Title: septin9a – MLL septin-like fusion, Danio rerio

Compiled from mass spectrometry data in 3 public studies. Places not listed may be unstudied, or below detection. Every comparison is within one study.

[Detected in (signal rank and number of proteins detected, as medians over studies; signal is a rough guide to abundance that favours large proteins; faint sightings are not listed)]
* liver; no. 1700 of 5200 (1 study)
* embryo; no. 1000 of 1500 (1 study)
* PAC2 cells; no. 3400 of 6400 (1 study)

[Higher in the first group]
* zebrafish PAC2 embryonic cell line cultured cells | day 28 (late stationary phase) vs day 4 (early exponential phase) | 1.7-fold (n=3)